**ycgB – Type IV piliation protein in Pseudomonas putida**

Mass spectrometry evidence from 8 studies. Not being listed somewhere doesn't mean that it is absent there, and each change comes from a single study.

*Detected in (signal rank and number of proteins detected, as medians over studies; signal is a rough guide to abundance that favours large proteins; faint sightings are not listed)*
cultured cells	#700 of 2100 (8 studies, middle half 570 to 790)

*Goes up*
CRISPRi PP_0812+PP_0813+PP_0814 vs control strain [Pseudomonas putida KT2440 CRISPRi strains engineered for isoprenol production]: 1.8x (n=3)

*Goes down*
p-coumarate added to D-alanine and L-malate vs D-alanine and L-malate alone [engineered Pseudomonas putida KT2440 strain grown in M9 minimal medium]: 2.1x (n=3)
isoprenol vs no isoprenol [Pseudomonas putida KT2440 strain HGL0496 cultured in M9 glucose medium]: 3.4x (n=3)
isoprenol vs no isoprenol [Pseudomonas putida KT2440 strain HGL0500 cultured in M9 glucose medium]: 5.3x (n=3)
CRISPRi PP_0368+PP_0812+PP_4189 vs control strain [Pseudomonas putida KT2440 CRISPRi strains engineered for isoprenol production]: 1.8x (n=3)
CRISPRi PP_0751+PP_2136 vs control strain [Pseudomonas putida KT2440 CRISPRi strains engineered for isoprenol production]: 1.8x (n=3)